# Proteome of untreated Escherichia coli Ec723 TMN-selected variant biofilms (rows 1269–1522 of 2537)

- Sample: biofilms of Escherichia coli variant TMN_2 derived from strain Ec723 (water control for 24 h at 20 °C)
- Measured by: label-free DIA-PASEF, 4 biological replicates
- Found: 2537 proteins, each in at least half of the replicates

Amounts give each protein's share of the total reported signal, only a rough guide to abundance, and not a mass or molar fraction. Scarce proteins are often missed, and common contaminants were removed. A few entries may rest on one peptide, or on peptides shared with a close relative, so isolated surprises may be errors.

rank	gene	amount (ppm)
1269	yciU	82
1270	rcsD	82
1271	glxK	82
1272	gutQ	82
1273	usg	82
1274	hemG	81
1275	ybdR	81
1276	dgkA	81
1277	trkA	81
1278	flk	81
1279	ygfK	80
1280	bsmA	80
1281	trxC	80
1282	ycjX	80
1283	phoH	80
1284	cysD	80
1285	frmR	80
1286	csgF	80
1287	araF	79
1288	mukE	79
1289	lptG	79
1290	pdxK	79
1291	rluA	79
1292	ycjG	79
1293	sppA	79
1294	yafC	79
1295	cysN	79
1296	rsmB	79
1297	gntR	79
1298	arnB	79
1299	yhdE	79
1300	mdtE	78
1301	nudJ	78
1302	ydhV	78
1303	fecA	78
1304	ycbJ	78
1305	rfbB	77
1306	ibpA	77
1307	uxaB	76
1308	yheS	76
1309	galR	76
1310	yedI	75
1311	slt	75
1312	pinQ	75
1313	ghrA	75
1314	ydjA	75
1315	ybiV	75
1316	yiiQ	75
1317	lapB	75
1318	murI	75
1319	parE	75
1320	rluF	74
1321	yccT	74
1322	livK	74
1323	pxpB	74
1324	tsr	74
1325	tamA	74
1326	rseP	74
1327	yacC	74
1328	ytfP	74
1329	lacI	74
1330	ycgN	74
1331	yggT	74
1332	rstA	73
1333	mutS	73
1334	yhaJ	73
1335	yiiG	73
1336	rssA	73
1337	glnD	73
1338	moaD	72
1339	lolC	72
1340	cueO	72
1341	dppF	72
1342	mdtF	72
1343	yciK	72
1344	yhhA	72
1345	appA	71
1346	ybhB	71
1347	glpB	71
1348	hypE	71
1349	yqgF	71
1350	ysgA	71
1351	srlR	70
1352	wecB	70
1353	proP	70
1354	pldA	70
1355	degS	70
1356	rarA	70
1357	bioD1	70
1358	sapA	69
1359	cra	69
1360	glsA1	69
1361	cysA	69
1362	mltA	69
1363	eptB	69
1364	yciH	69
1365	malQ	69
1366	puuR	69
1367	yejM	69
1368	rlmF	68
1369	yddH	68
1370	ybjL	68
1371	hda	68
1372	malF	68
1373	lptF	68
1374	yiaD	67
1375	trpC	67
1376	fliG	67
1377	gpr	67
1378	exbD	67
1379	trmB	67
1380	rsmE	67
1381	folX	67
1382	ubiI	67
1383	pdxH	67
1384	ubiB	67
1385	ylaC	67
1386	dppB	66
1387	glsA2	66
1388	yeiR	66
1389	lpxC	66
1390	nudB	66
1391	tmaR	66
1392	dsbB	66
1393	nlpA	66
1394	yodC	65
1395	artJ	65
1396	pdxY	65
1397	hcr	65
1398	flgE	64
1399	coaBC	64
1400	hrpA	64
1401	flgK	64
1402	rimJ	63
1403	glnE	63
1404	iadA	63
1405	glpT	63
1406	pdeN	63
1407	ybbJ	63
1408	pspF	63
1409	wecC	63
1410	cobB	63
1411	sufB	63
1412	napA	63
1413	cheA	62
1414	btuF	62
1415	nudF	62
1416	curA	62
1417	fucO	62
1418	efeB	62
1419	pdeK	62
1420	ydhS	62
1421	baeR	62
1422	fdhF	62
1423	sseB	62
1424	citD	62
1425	rihA	62
1426	rpoS	62
1427	bluR	62
1428	tynA	61
1429	yhdP	61
1430	ybjS	61
1431	rbsA	61
1432	hypD	61
1433	dsdA	61
1434	tatE	61
1435	cyaY	61
1436	ydiY	61
1437	paaY	60
1438	dcm	60
1439	dam	60
1440	fadM	60
1441	ampH	60
1442	srlB	59
1443	ybfF	59
1444	yeaE	59
1445	rpoN	59
1446	clpS	59
1447	glaR	59
1448	glpC	59
1449	cydD	59
1450	yncE	59
1451	eco	59
1452	xylF	59
1453	ggaR	58
1454	ydgD	58
1455	radA	58
1456	arnA	58
1457	ybgI	58
1458	napC	57
1459	epmA	57
1460	amiA	57
1461	yejK	57
1462	nanE	57
1463	waaO	57
1464	cnu	57
1465	pxpC	57
1466	yajI	57
1467	hslJ	56
1468	copA	56
1469	yicS	56
1470	ygjR	56
1471	csdA	56
1472	ubiG	56
1473	fepB	56
1474	malY	56
1475	citF	56
1476	iaaA	56
1477	cadA	56
1478	mdtK	56
1479	hisP	55
1480	mlrA	55
1481	ynjA	55
1482	patA	55
1483	ugpC	55
1484	waaA	55
1485	hisH	55
1486	proXp-y	55
1487	dnaB	54
1488	yafJ	54
1489	sdiA	54
1490	prlF	54
1491	ssnA	54
1492	moaE	54
1493	ftsP	54
1494	cca	54
1495	lsrG	54
1496	rffH	54
1497	nfi	54
1498	mukF	53
1499	pspC	53
1500	dkgB	53
1501	csdE	53
1502	hscB	53
1503	yibI	53
1504	trmH	53
1505	rbn	53
1506	yeiE	53
1507	glgX	53
1508	pgpC	53
1509	glnL	53
1510	cmoM	52
1511	btsR	52
1512	ptrB	52
1513	nth	52
1514	frsA	52
1515	yigL	52
1516	mutT	52
1517	ung	51
1518	menC	51
1519	bcsG	51
1520	trmL	51
1521	yieH	51
1522	ulaB	51